Gimap6, GTPase IMAP family member 6, Mus musculus

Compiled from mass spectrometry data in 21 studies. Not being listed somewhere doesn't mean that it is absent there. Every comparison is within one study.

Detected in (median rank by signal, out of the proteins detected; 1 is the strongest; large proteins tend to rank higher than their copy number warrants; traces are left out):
* activated splenocytes | rank 3000 of 5000 (1 study)
* natural killer cells | rank 3000 of 4600 (2 studies, 2900 to 3100)
* Th2 cells | rank 3800 of 7200 (1 study)
* lymph node T cells | rank 4000 of 7000 (1 study)
* kidney glomerulus | rank 4600 of 8800 (1 study)
* CD4+ T cells | rank 4200 of 7100 (5 studies, 3400 to 4700)
* B cells | rank 4200 of 7200 (2 studies, 3800 to 4700)
* Th17 cells | rank 4000 of 6000 (1 study)
* CD8+ T cells | rank 4700 of 7100 (4 studies, 4200 to 5000)
* glomeruli | rank 6200 of 9700 (1 study)

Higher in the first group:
* Eif4a1 knockout vs wild type, in splenic B cells from Cd23-cre mice activated for 24 h on CD40L-expressing feeder cells with IL-4: 3.5-fold (n=3)
* Myc knockout vs control, in splenic follicular B cells from mice, sorted and activated in culture with anti-IgM and IL-4 for 24 h: 1.9-fold (n=3)

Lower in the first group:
* MYCi361 vs untreated, both activated, in primary B cells from mouse lymph nodes: 2.7-fold (n=3)
* anti-CD40 (40 h) vs naive, in B cells purified from lymph nodes of adult C57BL/6 mice: 2.7-fold (n=3)
* anti-CD40 + IL-4 (40 h) vs naive, in B cells purified from lymph nodes of adult C57BL/6 mice: 1.9-fold (n=3)
* anti-IgM (40 h) vs naive, in B cells purified from lymph nodes of adult C57BL/6 mice: 3.7-fold (n=3)
* anti-IgM + anti-CD40 (40 h) vs naive, in B cells purified from lymph nodes of adult C57BL/6 mice: 3.6-fold (n=3); this study has 2 more such comparisons
* FOXK1 overexpression vs empty vector, non-stimulated, in primary CD4+ T cells from mice transduced with a Foxk1 vector vs primary CD4+ T cells from mice transduced with an empty vector: 2.1-fold (n=4)
* FOXK1 overexpression vs empty vector, both activated with CD3/CD28 for 24 h, in primary CD4+ T cells from mice transduced with a Foxk1 vector vs primary CD4+ T cells from mice transduced with an empty vector: 1.7-fold (n=4)
* FOXK1 overexpression vs empty vector, both activated with CD3/CD28 for 48 h, in primary CD4+ T cells from mice transduced with a Foxk1 vector vs primary CD4+ T cells from mice transduced with an empty vector: 1.9-fold (n=4)
* CD3/CD28 activation for 24 h vs non-stimulated, empty vector, in primary CD4+ T cells from mice transduced with an empty vector: 2.7-fold (n=4)
* CD3/CD28 activation for 48 h vs non-stimulated, empty vector, in primary CD4+ T cells from mice transduced with an empty vector: 2.6-fold (n=4)
* hypoxia vs normoxia, wild type, in murine T cells: 1.8-fold (n=4)